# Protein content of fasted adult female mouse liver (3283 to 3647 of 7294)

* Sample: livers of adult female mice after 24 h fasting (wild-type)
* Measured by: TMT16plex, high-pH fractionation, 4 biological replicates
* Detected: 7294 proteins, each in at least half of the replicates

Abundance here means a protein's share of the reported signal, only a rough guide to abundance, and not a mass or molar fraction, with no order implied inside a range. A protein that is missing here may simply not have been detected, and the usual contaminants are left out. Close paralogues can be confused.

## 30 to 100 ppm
A430005L14Rik (UPF0688 protein C1orf174 homolog); Abhd15 (Protein ABHD15); Abhd4 ((Lyso)-N-acylphosphatidylethanolamine lipase); Acot9/Acot10 (Acyl-coenzyme A thioesterase 9, mitochondrial); Acsl3 (Fatty acid CoA ligase Acsl3); Add3 (Gamma-adducin); Agfg1 (Arf-GAP domain and FG repeat-containing protein 1); Agps (Alkyldihydroxyacetonephosphate synthase, peroxisomal); Ahsa2 (Activator of 90 kDa heat shock protein ATPase homolog 2); Alkbh6 (Probable RNA/DNA demethylase ALKBH6).
Amfr (E3 ubiquitin-protein ligase AMFR); Ankle2 (Ankyrin repeat and LEM domain-containing protein 2); Apoc3 (Apolipoprotein C-III); Apom (Apolipoprotein M); Arap1 (Arf-GAP with Rho-GAP domain, ANK repeat and PH domain-containing protein 1); Arid1a (AT-rich interactive domain-containing protein 1A); Arih2 (E3 ubiquitin-protein ligase ARIH2); Arl3 (ADP-ribosylation factor-like protein 3); Arl8a (ADP-ribosylation factor-like protein 8A); Armc10 (Armadillo repeat-containing protein 10).
Arrb2 (Beta-arrestin-2); Asap1 (Arf-GAP with SH3 domain, ANK repeat and PH domain-containing protein 1); Atp2b4 (Plasma membrane calcium-transporting ATPase 4); Atp7b (Copper-transporting ATPase 2); Atp9a (Probable phospholipid-transporting ATPase IIA); B4galnt1 (Beta-1,4 N-acetylgalactosaminyltransferase 1); Babam1 (BRISC and BRCA1-A complex member 1); Bet1 (BET1 homolog); Bin2 (Bridging integrator 2); Bola3 (BolA-like protein 3).
Brcc3 (Lys-63-specific deubiquitinase BRCC36); Brd4 (Bromodomain-containing protein 4); Btaf1 (B-TFIID TATA-box binding protein associated factor 1); Bud31 (Protein BUD31 homolog); C1ra/C1rb (Complement C1r-A subcomponent); C1rl (Complement C1r subcomponent-like protein); C8a (Complement component C8 alpha chain); Camsap3 (Calmodulin-regulated spectrin-associated protein 3); Cars2 (Probable cysteine--tRNA ligase, mitochondrial); Casp7 (Caspase-7).
Cavin1 (Caveolae-associated protein 1); Cbr3 (Carbonyl reductase [NADPH] 3); Ccdc124 (Coiled-coil domain-containing protein 124); Ccdc9 (Coiled-coil domain-containing protein 9); Cdc40 (Pre-mRNA-processing factor 17); Cdc42ep4 (Cdc42 effector protein 4); Cfd (Complement factor D); Cfp (Properdin); Chchd2 (Coiled-coil-helix-coiled-coil-helix domain-containing protein 2); Chd1 (Chromodomain-helicase-DNA-binding protein 1).
Chmp1b1 (Charged multivesicular body protein 1B1); Chmp2a (Charged multivesicular body protein 2a); Chmp2b (Charged multivesicular body protein 2b); Chmp5 (Charged multivesicular body protein 5); Chtop (Chromatin target of PRMT1 protein); Ciao3 (Cytosolic iron-sulfur assembly component 3); Cnot9 (CCR4-NOT transcription complex subunit 9); Cog8 (Conserved oligomeric Golgi complex subunit 8); Col4a2 (Collagen alpha-2(IV) chain); Commd7 (COMM domain-containing protein 7).
Cops7a (COP9 signalosome complex subunit 7a); Coq4 (Ubiquinone biosynthesis protein COQ4 homolog, mitochondrial); Coq8b (Atypical kinase COQ8B, mitochondrial); Cox15 (Heme A synthase COX15); Cox7a2l (Cytochrome c oxidase subunit 7A2-like, mitochondrial); Cpsf2 (Cleavage and polyadenylation specificity factor subunit 2); Csnk1d (Casein kinase I isoform delta); Cstf2 (Cleavage stimulation factor subunit 2); Ctso (Cathepsin O); Cyp2a22 (Cytochrome P450).
Cyp46a1 (Cholesterol 24-hydroxylase); Dbr1 (Lariat debranching enzyme); Dcaf1 (DDB1- and CUL4-associated factor 1); Dcun1d1 (DCN1-like protein 1); Ddah2 (Putative hydrolase DDAH2); Dennd10 (DENN domain-containing protein 10); Dennd1a (DENN domain-containing protein 1A); Derl2 (Derlin-2); Dgat1 (Diacylglycerol O-acyltransferase 1); Dhx16 (Pre-mRNA-splicing factor ATP-dependent RNA helicase DHX16).
Dhx58 (ATP-dependent RNA helicase DHX58); Dio1 (Type I iodothyronine deiodinase); Dnajb1 (DnaJ homolog subfamily B member 1); Dnajb2 (DnaJ homolog subfamily B member 2); Dnajb6 (DnaJ homolog subfamily B member 6); Dnajc8 (DnaJ homolog subfamily C member 8); Dpm1 (Dolichol-phosphate mannosyltransferase subunit 1); Dpysl3 (Dihydropyrimidinase-related protein 3); Elmo3 (Engulfment and cell motility protein 3); Emd (Emerin).
Engase (Cytosolic endo-beta-N-acetylglucosaminidase); Epm2aip1 (EPM2A-interacting protein 1); Erbb3 (Receptor tyrosine-protein kinase erbB-3); Exoc6 (Exocyst complex component 6); Exoc6b (Exocyst complex component 6B); Exosc9 (Exosome complex component RRP45); F13b (Coagulation factor XIII B chain); Fam114a2 (Protein FAM114A2); Fam50a (Protein FAM50A); Fastkd2 (FAST kinase domain-containing protein 2, mitochondrial).
Fbxo6 (F-box only protein 6); Fcgrt (IgG receptor FcRn large subunit p51); Fcn1 (Ficolin-1); Fis1 (Mitochondrial fission 1 protein); Fpgs (Folylpolyglutamate synthase, mitochondrial); Frg1 (Protein FRG1); Gadd45gip1 (Large ribosomal subunit protein mL64); Gba2 (Non-lysosomal glucosylceramidase); Gcc1 (GRIP and coiled-coil domain-containing protein 1); Ghitm (Growth hormone-inducible transmembrane protein).
Gla (Alpha-galactosidase A); Glrx5 (Glutaredoxin-related protein 5, mitochondrial); Gm9242; Gna12 (Guanine nucleotide-binding protein subunit alpha-12); Gnai3 (Guanine nucleotide-binding protein G(i) subunit alpha-3); Gnl3 (Guanine nucleotide-binding protein-like 3); Gorasp1 (Golgi reassembly-stacking protein 1); Gpaa1 (GPI-anchor transamidase component GPAA1); Gpat4 (Glycerol-3-phosphate acyltransferase 4); Grk2 (Beta-adrenergic receptor kinase 1).
Gsk3a (Glycogen synthase kinase-3 alpha); Gsk3b (Glycogen synthase kinase-3 beta); Gstp3 (Glutathione S-transferase); Guf1 (Translation factor Guf1, mitochondrial); Hars2 (Histidine--tRNA ligase, mitochondrial); Hax1 (HCLS1-associated protein X-1); Hdhd2 (Haloacid dehalogenase-like hydrolase domain-containing protein 2); Hgfac (Hepatocyte growth factor activator serine protease); Hip1 (Huntingtin-interacting protein 1); Hmgb3 (High mobility group protein B3).
Hnrnph2 (Heterogeneous nuclear ribonucleoprotein H2); Hspbp1 (Hsp70-binding protein 1); Icam1 (Intercellular adhesion molecule 1); Ifit3 (Interferon-induced protein with tetratricopeptide repeats 3); Ikbkb (Inhibitor of nuclear factor kappa-B kinase subunit beta); Impact (Protein IMPACT); Iqsec1 (IQ motif and SEC7 domain-containing protein 1); Isoc2b (Isochorismatase domain-containing protein 2B); Itgal (Integrin alpha-L); Itih5 (Inter-alpha-trypsin inhibitor heavy chain H5).
Jchain (Immunoglobulin J chain); Kdm1a (Lysine-specific histone demethylase 1A); Kif3b (Kinesin-like protein KIF3B); Klc1 (Kinesin light chain 1); Lamb1 (Laminin subunit beta-1); Lamp2 (Lysosome-associated membrane glycoprotein 2); Lamtor1 (Ragulator complex protein LAMTOR1); Lclat1 (Lysocardiolipin acyltransferase 1); Lgals1 (Galectin-1); Lin7a (Protein lin-7 homolog A).
Lipe (Hormone-sensitive lipase); Lipt1 (Lipoyl amidotransferase LIPT1, mitochondrial); Lmod1 (Leiomodin-1); Lrrfip2 (Leucine-rich repeat flightless-interacting protein 2); Lsm12 (Protein LSM12); Lsm14a (Protein LSM14 homolog A); Luzp1 (Leucine zipper protein 1); Lztfl1 (Leucine zipper transcription factor-like protein 1); Magi3 (Membrane-associated guanylate kinase, WW and PDZ domain-containing protein 3); Man1b1 (Endoplasmic reticulum mannosyl-oligosaccharide 1,2-alpha-mannosidase).
Map1s (Microtubule-associated protein 1S); Marchf5 (E3 ubiquitin-protein ligase MARCHF5); Marcks (Myristoylated alanine-rich C-kinase substrate); Mbl1 (Mannose-binding protein A); Mblac2 (Acyl-coenzyme A thioesterase MBLAC2); Mcmbp (Mini-chromosome maintenance complex-binding protein); Me2 (NAD-dependent malic enzyme, mitochondrial); Mettl27 (Methyltransferase like 27); Mgat1 (Alpha-1,3-mannosyl-glycoprotein 2-beta-N-acetylglucosaminyltransferase); Mgat2 (Alpha-1,6-mannosyl-glycoprotein 2-beta-N-acetylglucosaminyltransferase).
Mlxipl (Carbohydrate-responsive element-binding protein); Mrpl3 (Large ribosomal subunit protein uL3m); Mrpl47 (Large ribosomal subunit protein uL29m); Mrps25 (Small ribosomal subunit protein mS25); Mrps7 (Small ribosomal subunit protein uS7m); Mtnd1 (NADH-ubiquinone oxidoreductase chain 1); Myl12b (Myosin regulatory light chain 12B); Naalad2 (N-acetylated-alpha-linked acidic dipeptidase 2); Nanp (N-acylneuraminate-9-phosphatase); Ndufa2 (NADH dehydrogenase [ubiquinone] 1 alpha subcomplex subunit 2).
Necap1 (Adaptin ear-binding coat-associated protein 1); Necap2 (Adaptin ear-binding coat-associated protein 2); Nectin2 (Nectin-2); Nfkb1 (Nuclear factor NF-kappa-B p105 subunit); Ngp (Neutrophilic granule protein); Nhsl3 (NHS-like protein 3); Nmnat1 (Nicotinamide/nicotinic acid mononucleotide adenylyltransferase 1); Nmnat3 (Nicotinamide/nicotinic acid mononucleotide adenylyltransferase 3); Nmt2 (Glycylpeptide N-tetradecanoyltransferase 2); Nr3c1 (Glucocorticoid receptor).
Nt5dc1 (5'-nucleotidase domain-containing protein 1); Nudt2 (Bis(5'-nucleosyl)-tetraphosphatase [asymmetrical]); Nufip2 (FMR1-interacting protein NUFIP2); Nup188 (Nucleoporin NUP188); Nup85 (Nuclear pore complex protein Nup85); Nutf2 (Nuclear transport factor 2); Oasl1 (2'-5'-oligoadenylate synthase-like protein 1); Ogn (Mimecan); Orm1 (Alpha-1-acid glycoprotein 1); Ostf1 (Osteoclast-stimulating factor 1).
P2rx4 (P2X purinoceptor 4); Pald1 (Paladin); Pals1 (Protein PALS1); Papss1 (Bifunctional 3'-phosphoadenosine 5'-phosphosulfate synthase 1); Paqr9 (Membrane progesterone receptor epsilon); Paxbp1 (PAX3- and PAX7-binding protein 1); Pbrm1 (Protein polybromo-1); Pdcd2 (Programmed cell death protein 2); Pdcl3 (Phosducin-like protein 3); Pef1 (Peflin).
Pes1 (Pescadillo homolog); Pex11b (Peroxisomal membrane protein 11B); Pfdn1 (Prefoldin subunit 1); Pfdn5 (Prefoldin subunit 5); Pggt1b (Geranylgeranyl transferase type-1 subunit beta); Phykpl (5-phosphohydroxy-L-lysine phospho-lyase); Pi4k2b (Phosphatidylinositol 4-kinase type 2-beta); Pid1 (PTB-containing, cubilin and LRP1-interacting protein); Pigk (GPI-anchor transamidase); Pin4 (Peptidyl-prolyl cis-trans isomerase NIMA-interacting 4).
Pkn1 (Serine/threonine-protein kinase N1); Plekhf2 (Pleckstrin homology domain-containing family F member 2); Plekhg3 (Pleckstrin homology domain-containing family G member 3); Plod3 (Multifunctional procollagen lysine hydroxylase and glycosyltransferase LH3); Pltp (Phospholipid transfer protein); Ppfia1 (Ppfia1 protein); Ppil3 (Peptidyl-prolyl cis-trans isomerase-like 3); Ppil4 (Peptidyl-prolyl cis-trans isomerase-like 4); Ppp2r1b (Serine/threonine-protein phosphatase 2A 65 kDa regulatory subunit A beta isoform); Prkcd (Protein kinase C delta type).
Prps1 (Ribose-phosphate pyrophosphokinase 1); Psd3 (PH and SEC7 domain-containing protein 3); Psme3ip1 (PSME3-interacting protein); Psmf1 (Proteasome inhibitor PI31 subunit); Ptdss1 (Phosphatidylserine synthase 1); Ptpn12 (Tyrosine-protein phosphatase non-receptor type 12); Ptpra (Receptor-type tyrosine-protein phosphatase alpha); Pxk (PX domain-containing protein kinase-like protein); Pygm (Glycogen phosphorylase, muscle form); Pym1 (Partner of Y14 and mago).
Q3TQI7 (Splicing factor C9orf78 homolog); Q5EBG8 (Uncharacterized protein C1orf50 homolog); Q6PIU9 (Uncharacterized protein FLJ45252 homolog); Q91WE4 (UPF0729 protein C18orf32 homolog); Rab22a (Ras-related protein Rab-22A); Rab4a (Ras-related protein Rab-4A); Rab5b (Ras-related protein Rab-5B); Rad50 (DNA repair protein RAD50); Ralbp1 (RalA-binding protein 1); Ralgapa2 (Ral GTPase-activating protein subunit alpha-2).
Ranbp10 (Ran-binding protein 10); Rbpms (RNA-binding protein with multiple splicing); Rdh13 (Retinol dehydrogenase 13); Reps1 (RalBP1-associated Eps domain-containing protein 1); Rexo4 (RNA exonuclease 4); Rfk (Riboflavin kinase); Rhot2 (Mitochondrial Rho GTPase 2); Rnf14 (E3 ubiquitin-protein ligase RNF14); Rp2 (Protein XRP2); Rpf2 (Ribosome production factor 2 homolog).
Rps25 (Small ribosomal subunit protein eS25); Rrp12 (RRP12-like protein); Rrp9 (U3 small nucleolar RNA-interacting protein 2); Rrs1 (Ribosome biogenesis regulatory protein homolog); Rtf2 (Replication termination factor 2); Scaf4 (SR-related and CTD-associated factor 4); Scamp3 (Secretory carrier-associated membrane protein 3); Scd1/Scd3 (Acyl-CoA desaturase 1); Sdc1 (Syndecan-1); Sdf2l1 (Stromal cell-derived factor 2-like protein 1).
Sdf4 (45 kDa calcium-binding protein); Sdr39u1 (Epimerase family protein SDR39U1); Sec11a (Signal peptidase complex catalytic subunit SEC11A); Sec61g (Protein transport protein Sec61 subunit gamma); Selenot (Thioredoxin reductase-like selenoprotein T); Serpinb6b (NK13); Serpine2 (Glia-derived nexin); Sgsh (Heparan N-sulfatase); Sh3glb2 (Endophilin-B2); Shoc2 (Leucine-rich repeat protein SHOC-2).
Slc1a2 (Excitatory amino acid transporter 2); Slc22a30 (Solute carrier family 22, member 30); Slc25a24 (Mitochondrial adenyl nucleotide antiporter SLC25A24); Slc25a4 (ADP/ATP translocase 1); Slc25a46 (Mitochondrial outer membrane protein SLC25A46); Slc39a14 (Metal cation symporter ZIP14); Slc4a1ap (Solute carrier family 4 (anion exchanger), member 1, adaptor protein); Slc6a12 (Sodium- and chloride-dependent betaine transporter); Slc6a13 (Sodium- and chloride-dependent GABA transporter 2); Slco2a1 (Solute carrier organic anion transporter family member 2A1).
Smap (Small acidic protein); Smarca2 (SWI/SNF-related matrix-associated actin-dependent regulator of chromatin subfamily A member 2); Smg1 (Serine/threonine-protein kinase SMG1); Smpd1 (Sphingomyelin phosphodiesterase); Snrpc (U1 small nuclear ribonucleoprotein C); Snx12 (Sorting nexin-12); Snx27 (Sorting nexin-27); Sod3 (Extracellular superoxide dismutase [Cu-Zn]); Sos1 (Son of sevenless homolog 1); Spast (Spastin).
Spg11 (Spatacsin); Spryd7 (SPRY domain-containing protein 7); Sptlc2 (Serine palmitoyltransferase 2); Srsf4 (Serine/arginine-rich splicing factor 4); Srsf7 (Serine/arginine-rich splicing factor 7); St6gal1 (Beta-galactoside alpha-2,6-sialyltransferase 1); Stk10 (Serine/threonine-protein kinase 10); Stk3 (Serine/threonine-protein kinase 3); Stk38 (Serine/threonine-protein kinase 38); Stk38l (Serine/threonine-protein kinase 38-like).
Stmn1 (Stathmin); Stom (Stomatin); Stx4 (Syntaxin-4); Sult5a1 (Sulfotransferase); Taok1 (Serine/threonine-protein kinase TAO1); Tatdn1 (Deoxyribonuclease TATDN1); Tbc1d5 (TBC1 domain family member 5); Tfip11 (Tuftelin-interacting protein 11); Timm8a1 (Mitochondrial import inner membrane translocase subunit Tim8 A); Tm7sf3 (Transmembrane 7 superfamily member 3).
Tma7 (Translation machinery-associated protein 7); Tmem38b (Trimeric intracellular cation channel type B); Tomm34 (Mitochondrial import receptor subunit TOM34); Tor1a (Torsin-1A); Tp53bp2 (Apoptosis-stimulating of p53 protein 2); Tp53rkb (EKC/KEOPS complex subunit Tp53rkb); Tpd52 (Tumor protein D52); Tpk1 (Thiamine pyrophosphokinase 1); Trappc12 (Trafficking protein particle complex subunit 12); Trim21 (E3 ubiquitin-protein ligase TRIM21).
Trim56 (E3 ubiquitin-protein ligase TRIM56); Trir (Telomerase RNA component interacting RNase); Trmu (Mitochondrial tRNA-specific 2-thiouridylase 1); Tspo (Translocator protein); Ttc7a (Tetratricopeptide repeat protein 7A); Txlna (Alpha-taxilin); Txndc12 (Thioredoxin domain-containing protein 12); Txndc15 (Thioredoxin domain-containing protein 15); Tyw1 (S-adenosyl-L-methionine-dependent tRNA 4-demethylwyosine synthase TYW1); Ube2o ((E3-independent) E2 ubiquitin-conjugating enzyme UBE2O).
Ubxn6 (UBX domain-containing protein 6); Ubxn7 (UBX domain-containing protein 7); Ufm1 (Ubiquitin-fold modifier 1); Uqcrh (Cytochrome b-c1 complex subunit 6, mitochondrial); Usp8 (Ubiquitin carboxyl-terminal hydrolase 8); Utp20 (Small subunit processome component 20 homolog); Vamp3 (Vesicle-associated membrane protein 3); Vamp7 (Vesicle-associated membrane protein 7); Vps11 (Vacuolar protein sorting-associated protein 11 homolog); Vps25 (Vacuolar protein-sorting-associated protein 25).
Vps33a (Vacuolar protein sorting-associated protein 33A); Vps8 (Vacuolar protein sorting-associated protein 8 homolog); Wdr37 (WD repeat-containing protein 37); Wdr43 (WD repeat-containing protein 43); Wdr46 (WD repeat-containing protein 46); Ythdc2 (3'-5' RNA helicase YTHDC2); Ywhag (14-3-3 protein gamma); Zbtb20 (Zinc finger and BTB domain-containing protein 20); Zbtb8os (Protein archease); Zcchc8 (Zinc finger CCHC domain-containing protein 8).
Zdhhc5 (Palmitoyltransferase ZDHHC5); Zhx3 (Zinc fingers and homeoboxes protein 3); Zmynd8 (Zinc finger, MYND-type containing 8); Zpr1 (Zinc finger protein ZPR1); Zyx (Zyxin).